## LOC_Os12g29400 – ABA-responsive protein, putative, expressed in Oryza sativa

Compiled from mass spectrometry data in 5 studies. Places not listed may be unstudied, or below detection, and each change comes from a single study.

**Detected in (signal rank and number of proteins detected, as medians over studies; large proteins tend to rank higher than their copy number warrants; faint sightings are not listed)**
seed  rank 1000 of 6000 (1 study)
cultured cells  rank 1200 of 1900 (1 study)
leaf  rank 4300 of 7700 (4 studies, 1900 to 5400)

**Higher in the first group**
150 mM NaCl (12 h) vs untreated [leaves of two-week-old hydroponically grown rice plants]: 2.4x (n=3)

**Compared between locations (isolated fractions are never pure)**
seed vs leaf [Oryza sativa]: 7.8x higher (n=3)